Title: SAUSA300_2207 (Xanthine/uracil permease family protein), Staphylococcus aureus

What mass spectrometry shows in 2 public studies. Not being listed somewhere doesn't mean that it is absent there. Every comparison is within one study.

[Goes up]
- Staphylococcus aureus JE2 (MRSA) cultures grown on agar; growth on bovine serum vs growth on BHI: quantified only in Serum (n=5)
- Staphylococcus aureus JE2 (MRSA) cultures grown on agar; growth in milk vs growth on BHI: quantified only in Milk (n=5)

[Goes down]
- cells of Staphylococcus aureus USA300 LAC grown in TSB; 16 h vs 3 h of growth: 1.5× (n=4)
- Staphylococcus aureus JE2 (MRSA) cultures grown on agar; growth in milk vs growth on bovine serum: 3.6× (n=5)